Title: MGAL_10B015393, Small ribosomal subunit protein uS13 in Mytilus galloprovincialis [A0A8B6G0N3]

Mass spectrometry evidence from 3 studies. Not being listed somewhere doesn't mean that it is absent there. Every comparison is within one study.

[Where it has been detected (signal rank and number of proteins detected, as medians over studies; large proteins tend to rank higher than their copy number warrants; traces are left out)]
- oocytes	no. 240 of 2700 (1 study)
- gill	no. 410 of 3600 (1 study)
- hemocytes	no. 490 of 1100 (1 study)